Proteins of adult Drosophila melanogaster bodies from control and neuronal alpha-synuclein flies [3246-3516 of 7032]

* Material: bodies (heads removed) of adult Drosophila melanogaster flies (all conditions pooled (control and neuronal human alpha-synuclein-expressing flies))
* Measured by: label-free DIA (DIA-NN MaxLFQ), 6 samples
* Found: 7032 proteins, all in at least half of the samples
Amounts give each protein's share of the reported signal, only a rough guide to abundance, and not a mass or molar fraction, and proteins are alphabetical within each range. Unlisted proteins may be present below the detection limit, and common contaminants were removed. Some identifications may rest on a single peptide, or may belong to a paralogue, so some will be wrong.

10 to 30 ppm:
Gene name	Protein id	Protein
aay	Q9VSY6	Phosphoserine phosphatase
Acbp3	Q9VS22	Acyl-CoA binding protein 3, isoform A
Acox57D-d	Q9W2G8	Acyl-coenzyme A oxidase
Adck1	Q9W133	AarF domain-containing kinase 1
Alg-2	A8Y589	Apoptosis-linked gene-2
Alg1	Q9VEE9	ALG1, chitobiosyldiphosphodolichol beta-mannosyltransferase
anon-WO0140519.45	Q9VM05	Uncharacterized protein, isoform A
anon-WO02059370.23	Q9VR30	RE58324p
Aps	Q7JVG2	Aps, isoform A
Arglu1	Q9VL63	Arginine and glutamate-rich protein 1
Arpc3A	Q9VF28	Actin-related protein 2/3 complex subunit 3
Arpc5	Q9VQD8	Actin-related protein 2/3 complex subunit 5
AsnRS-m	Q7JZR5	Asparagine--tRNA ligase
Atg8a	Q9W2S2	Autophagy-related 8a, isoform A
Atg9	A0A0B4KF86	Autophagy-related protein 9
ATPsynCF6	Q24407	ATP synthase-coupling factor 6, mitochondrial
BcDNA:GH19585	Q7JWR4	GH19585p
BcDNA:GH25462	Q8MRL1	GEO04448p1
BcDNA:RE70748	A1ZBU6	Uncharacterized protein
Best1	A0A0B4K651	Bestrophin 1, isoform C
BEST:GH09876	Q9VJ22	GH09876p
Bruce	A0A0B4KG50	BIR repeat containing ubiquitin-conjugating enzyme, isoform B
Ccm3	Q9VF70	Cerebral cavernous malformation 3
cd	Q9VCW2	Cardinal
CG-6428	Q9W4N6	Asparaginase
CG10020	M9PC26	Uncharacterized protein, isoform E
CG12056	Q9W376	Neuferricin homolog
CG1295	M9MRV7	Uncharacterized protein, isoform C
CG15891	Q9W412	GH18658p
CG2176	Q0KHY8	VhaAC45-related protein, isoform B
cg2736	Q9W0X1	GH15894p
CG3149	Q9Y123	Man(5)GlcNAc(2)-PP-dolichol translocation protein RFT1
CG32950	Q9VBC1	Uncharacterized protein, isoform A
CG33090	Q7KT91	Non-lysosomal glucosylceramidase
CG33295	Q9VME1	FI01864p
CG3792	Q9VMW8	Mannose-P-dolichol utilization defect 1 protein homolog
CG42540	Q9VZA4	Band 7 protein CG42540
CG42683	Q8IR92	Uncharacterized protein, isoform A
CG5021	Q8IQC1	Uncharacterized Golgi apparatus membrane protein-like protein CG5021
CG5100	Q9VPD7	LD41948p
CG5928-RA	E4NKK1	RE75078p
CG6183	Q7JWE2	GH09427p
CG6529	Q9VGX6	FI03320p
CG7218	Q9VED0	Protein TAPT1 homolog
CG8054	Q961H2	GH23453p
CG9393	Q9VHB6	Metaxin-1 homolog
Chro	Q86BS3	Chromator, isoform A
ck	Q9V3Z6	Myosin-VIIa
Clbn	Q9VBX1	Ribosome quality control complex subunit NEMF homolog
cN-IIIB	Q9W197	7-methylguanosine phosphate-specific 5'-nucleotidase
COX7AL	Q9VHR9	Cytochrome c oxidase subunit 7A-like
Cpes	O77475	Ceramide phosphoethanolamine synthase
cpo	Q01617	Protein couch potato
Cpr64Ab	Q9VZG1	Cuticular protein 64Ab
Cpr64Ac	Q9VZG0	Cuticular protein 64Ac
Cpr97Eb	Q9VB81	Cuticular protein 97Eb
CSN1b	Q9VVU5	COP9 signalosome complex subunit 1b
Ctps	Q9VUL1	CTP synthase
Cyp309a2	P82713	Probable cytochrome P450 309a2
Cyp4aa1	Q9V7G5	Probable cytochrome P450 4aa1
Cyp6a13	Q9V4U9	Probable cytochrome P450 6a13
Cyp6a14	Q9V4U7	Probable cytochrome P450 6a14
Cyp9c1	Q9W130	Cytochrome P450 9c1
Cyp9h1	Q9V6H1	Probable cytochrome P450 9h1
Dgat2	Q7K1C2	Acyltransferase
Dic3	A1Z787	Dicarboxylate carrier 3, isoform A
Dmac2	Q9VPC1	Distal membrane arm assembly component 2
Dmel\CG10116	Q9VU78	Lipase domain-containing protein
Dmel\CG10375	Q9VCH9	LD07883p
Dmel\CG10418	Q9VTW6	U6 snRNA-associated Sm-like protein LSm2
Dmel\CG10587	B7Z091	Uncharacterized protein, isoform C
Dmel\CG10657	Q9VTY1	LD40136p
Dmel\CG11034	Q9VMM2	Venom dipeptidyl peptidase 4
Dmel\CG11073	Q9W294	Flapper, isoform A
Dmel\CG11291	Q9W272	Uncharacterized protein
Dmel\CG11635	Q5BI51	LP02810p
Dmel\CG1324	Q9VRB7	GH11587p
Dmel\CG13295	Q9VRT6	RE27477p
Dmel\CG13667	Q9VSJ5	NADPH-dependent diflavin oxidoreductase 1
Dmel\CG13671	Q9VSG9	GH24192p
Dmel\CG13893	Q8SYC4	RE68566p
Dmel\CG14721	Q8T4A5	Thiamine diphosphokinase
Dmel\CG14777	Q9W588	IP10007p
Dmel\CG15653	Q9W2M9	FI16623p1
Dmel\CG16739	Q4V671	IP08031p
Dmel\CG16799	A1ZBX6	lysozyme
Dmel\CG17111	Q9VCR4	FI17836p1
Dmel\CG17687	Q9VU57	Cilia- and flagella-associated protein 43
Dmel\CG17841	Q9V3S7	BcDNA.GH12326
Dmel\CG18081	Q9VUU7	Zinc finger protein 706
Dmel\CG18304	M9PCE3	Uncharacterized protein, isoform D
Dmel\CG18549	Q9VG64	UNC93-like protein MFSD11
Dmel\CG2100	Q9VNH2	GM13341p
Dmel\CG2698	A0A0B4K6B9	Uncharacterized protein, isoform D
Dmel\CG3091	Q9W503	RH61816p
Dmel\CG31161	Q8IN01	FI06006p
Dmel\CG32163	Q8IQP3	N-acetyltransferase domain-containing protein 1
Dmel\CG3323	Q9W4E0	GH14578p
Dmel\CG3345	Q9VPM3	GH27858p
Dmel\CG3356	Q9W196	HECT-type E3 ubiquitin transferase
Dmel\CG34150	Q0KI15	Complex III assembly factor LYRM7
Dmel\CG34228	Q6IGN6	HDC05827
Dmel\CG3860	A0A0B4LGH8	Oxysterol-binding protein
Dmel\CG43056	M9ND23	Uncharacterized protein
Dmel\CG4338	Q9VFA0	18S rRNA aminocarboxypropyltransferase
Dmel\CG46459	A0A6H2EGA2	Mitochondrial nucleoid factor 1
Dmel\CG4734	A1Z9B8	CUB domain-containing protein
Dmel\CG4957	Q9VL11	Transcriptional regulatory protein
Dmel\CG5001	Q9VPY9	FI02090p
Dmel\CG5062	Q9W4E4	Cilia- and flagella-associated protein 45
Dmel\CG5828	Q9VMU2	4'-phosphopantetheine phosphatase
Dmel\CG6218	Q9VF86	GlcNAc kinase
Dmel\CG6300	Q9VDU4	Acyl-CoA synthetase X1 L
Dmel\CG6356	Q9VCA0	FI05810p
Dmel\CG6409	Q9VTC3	GH07049p
Dmel\CG7164	Q9VLX3	AT30011p
Dmel\CG7656	Q9VUR4	FI11905p
Dmel\CG7695	Q9VE57	GEO10850p1
Dmel\CG7739	Q9VUQ7	RE36966p
Dmel\CG7882	Q0IGX4	IP16073p
Dmel\CG8028	A8JUR0	Uncharacterized protein, isoform C
Dmel\CG8149	Q9VHC8	LD31448p
Dmel\CG8249	A1ZA52	FI02132p
Dmel\CG8353	Q9VLR2	Cytidine deaminase
Dmel\CG8500	Q9VH66	FI18258p1
Dmel\CG8861	Q9VHF9	Uncharacterized protein, isoform B
Dmel\CG9389	Q9VP62	Inositol-phosphate phosphatase
Dmel\CG9784	M9PHS8	Uncharacterized protein, isoform C
Dmel\CG9864	Q494G1	LP19554p
Dme_CG7627	Q9VLN6	FI20146p1
dnd	Q9VD64	ADP-ribosylation factor-like protein 3
Dpit47	A1Z6M6	DNA polymerase interacting tetratricopeptide repeat-containing, protein of 47 kDa
Dup99B	P81160	Ductus ejaculatorius peptide 99B
Dys	Q9VDW6	Dystrophin, isoforms A/C/F/G/H
elav	P16914	Protein elav
EloB	O44226	Elongin B
Elp1	Q9VGK7	Elongator complex protein 1
epsilonCOP	Q9Y0Y5	Coatomer subunit epsilon
FucT6	Q9VYV5	Alpha-(1,6)-fucosyltransferase
Galphai	P20353	G protein alpha i subunit
gammaSnap2	Q9VH25	Gamma-soluble NSF attachment protein
garz	A1Z8W8	Gartenzwerg, isoform B
gas	Q9W243	carboxylesterase
GCS1	Q9VZ04	Glucosidase 1, isoform B
Gdap1	Q9VRJ3	Gdap1, isoform A
Gfat1	Q7PLC7	Glutamine--fructose-6-phosphate transaminase (isomerizing)
Glg1	M9PIG4	Golgi complex-localized glycoprotein 1, isoform B
GluRS-m	Q9VV59	Glutamyl-tRNA synthetase
GstZ2	Q9VHD2	Probable maleylacetoacetate isomerase 2
HemK1	Q9VMD3	HemK methyltransferase 1, isoform A
Hil	Q0E908	Hillarin
Hip1	Q8MQJ8	Huntingtin interacting protein 1
Inx7	Q9V3W6	Innexin inx7
IPP	Q7K161	LD06095p
Irk3	B7YZX2	Inwardly rectifying potassium channel 3, isoform D
isopeptidase-T-3	A0A0B4KFW5	Isopeptidase-T-3, isoform C
Jhbp11	Q9VB77	IP09938p
Jon99Ci	P17207	Serine protease 3
KdelR	O76767	ER lumen protein-retaining receptor
Ktl	Q9VDH3	GH08630p
kumpel	Q9VBK1	Kin of rumpel, isoform D
l(3)76BDm	Q9VW22	FI18195p1
Lamtor2	Q9V8I2	Ragulator complex protein LAMTOR2 homolog
Las	Q7JQW6	Lipoyl synthase, mitochondrial
loj	Q9VRU2	LD30746p
Lsm12a	Q9VYR0	LSM12 homolog A
mago	P49028	Protein mago nashi
MAP1B	Q9VKV9	Methionine aminopeptidase
mbo	Q9GYU8	Nuclear pore complex protein Nup88
MED17	Q9VEC1	Mediator of RNA polymerase II transcription subunit 17
Mesh1	Q9VAM9	Guanosine-3',5'-bis(diphosphate) 3'-pyrophosphohydrolase MESH1
mib2	Q9VJ14	RING-type E3 ubiquitin transferase
mmy	Q9Y0Z0	UDP-N-acetylglucosamine diphosphorylase
Motor	Q9W5A5	Protein movement modulator
mRpL32	Q9V9Z1	Large ribosomal subunit protein bL32m
mRpL36	Q9I7Q9	Ribosomal protein
mRpL46	Q9W086	39S ribosomal protein L46, mitochondrial
Mst84B	Q86BB0	Male-specific transcript 84B, isoform B
Mtl	Q7JWS8	AT17867p
MtnA	P04357	Metallothionein-1
Naglu	Q9VLL5	Alpha-N-acetylglucosaminidase
nclb	A1Z8D0	Periodic tryptophan protein 1 homolog
ND-51L1	A1ZAW7	Complex I-51kD
Nedd8	Q9VJ33	Ubiquitin-like protein NEDD8
Nepl12	Q9VH96	GH26575p
Nha2	A0A0B4K6G5	Na[+]/H[+] hydrogen antiporter 2, isoform B
nmdyn-D7	Q9VH94	FI21821p1
Nmnat	Q9VC03	Nicotinamide-nucleotide adenylyltransferase
Noc2	Q9VIF0	Nucleolar complex protein 2
Noc3	Q9VI82	Nucleolar complex protein 3
nompA	A1Z8J4	No mechanoreceptor potential A, isoform A
Nt5a	Q961B3	5'-nucleotidase domain-containing protein 1
Nuak	A0A6H2EG35	Nuak1 ortholog, isoform M
Nup154	Q9V463	Nuclear pore complex protein Nup154
Nup205	Q8IQV9	Nuclear pore complex protein Nup205
Nup50	Q7K0D8	Nuclear pore complex protein Nup50
O-fut1	Q9V6X7	GDP-fucose protein O-fucosyltransferase 1
Oatp33Ea	Q9VK84	Solute carrier organic anion transporter family member
Oatp58Da	Q9W271	Solute carrier organic anion transporter family member
ORMDL	Q9VP04	ORM1-like protein
Otud6	Q9VUN9	ubiquitinyl hydrolase 1
PCNA2	Q9VIT0	Proliferating cell nuclear antigen 2
Pdcd4	Q9VY91	Programmed cell death protein 4
Pde6	Q9VFI9	cGMP-specific 3',5'-cyclic phosphodiesterase
Pgant7	Q8MV48	N-acetylgalactosaminyltransferase 7
PGAP1	Q9W495	GPI inositol-deacylase
Phf5a	Q9VMC8	PHD finger-like domain-containing protein 5A
PhLP3	Q9VGV8	Phosducin-like protein 3
Phyhd1	Q9VGY8	Uncharacterized protein
PIG-O	A1ZB84	GPI ethanolamine phosphate transferase 3
Polr2E	Q7JZF5	RPB5 homolog
pot	Q9VYS2	GH09980p
PR72	Q9I7J1	MIP22305p
PRAS40	Q7JXA2	LOBE
Prp40	Q9VQK5	LD24714p
Ptp61F	Q9W0G1	Tyrosine-protein phosphatase non-receptor type 61F
Pxd	Q01603	Peroxidase
Q9VA71	Q9VA71	FI19924p1
qm	Q9VS54	Quemao, isoform A
Ranbp16	Q9GQN0	Ran-binding protein 16
Rcd7	Q9VW08	FI06002p
Rep	Q9V8W3	Rab proteins geranylgeranyltransferase component A
rgn	M9PFV8	Regeneration, isoform B
RhoGAP68F	Q9VTU3	Rho GTPase-activating protein 68F
Rip11	Q9VWS3	Rab11 interacting protein, isoform A
Rpt3R	Q9VH79	26S proteasome regulatory subunit 6B
Rsph1	Q9VK29	AT19426p
Rsph9	Q8T3V7	Radial spoke head protein 9 homolog
RtGEF	A8DZ19	Rho-type guanine nucleotide exchange factor, isoform F
santa-maria	Q9VM10	Scavenger receptor acting in neural tissue and majority of rhodopsin is absent, isoform A
Sec6	Q9V8K2	Exocyst complex component 3
Sf3b1	Q9VPR5	Splicing factor 3b subunit 1, isoform A
Sirt4	Q8IRR5	NAD-dependent protein deacylase Sirt4
Slbp	Q9VAN6	Histone RNA hairpin-binding protein
SmE	Q9VLV5	Probable small nuclear ribonucleoprotein E
Smyd4-4	Q7KMH5	Protein-lysine N-methyltransferase SMYD4
SmydA-4	Q9VZ41	SET and MYND domain containing, arthropod-specific, member 4, isoform A
Sp7	Q9V3Z2	Serine protease 7
spartin	Q9VN45	Protein spartin
Spn28Db	Q9VLV3	Serpin 28Db
Spt5	Q9V460	Transcription elongation factor SPT5
Stam	Q9XTL2	Jak pathway signal transduction adaptor molecule
sxe2	Q9VEY9	GH15759p
Sym	Q8MSU4	Symplekin
Tango9	Q9VGF5	LP09696p
tartan/capricious-like	Q7JWP9	RE09008p
Tcs3	Q9VV41	Probable tRNA N6-adenosine threonylcarbamoyltransferase
Tfb1	Q960E8	General transcription factor IIH subunit 1
TfIIS	P20232	Transcription elongation factor S-II
Tmem63	Q6NP91	Mechanosensitive cation channel Tmem63
trc	Q9NBK5	Serine/threonine-protein kinase tricornered
Tsp	Q9VM97	Thrombospondin, isoform A
TTLL12	Q7JVG6	LD38689p
U2af50	Q24562	Splicing factor U2AF 50 kDa subunit
Uba5	Q9VYY3	Ubiquitin-like modifier-activating enzyme 5
Ube2W	A1Z8B5	N-terminal E2 ubiquitin-conjugating enzyme
Ufsp2	Q9VUR0	Probable Ufm1-specific protease 2
Ugt50B3	Q8SYL7	UDP-glucuronosyltransferase
UQCR-14L	Q9VAW7	Cytochrome b-c1 complex subunit 7
Usp10	Q9W0L7	ubiquitinyl hydrolase 1
Usp30	Q9W462	Ubiquitin carboxyl-terminal hydrolase 30 homolog
vap	Q8IR23	GH13542p
Vha68-3	Q9VK47	H(+)-transporting two-sector ATPase
VhaM9.7-b	Q9VP18	V-type proton ATPase subunit
Vps24	Q9VN02	GH14561p
Vps53	Q9VQY8	Vacuolar protein sorting-associated protein 53 homolog
wam	Q9VCN4	AT03545p
wds	Q9V3J8	Protein will die slowly
woc	A8JRE3	Without children, isoform B
Yod1	Q9VRJ9	Ubiquitin thioesterase Otu1
Zip48C	Q8SWW2	CG13189 protein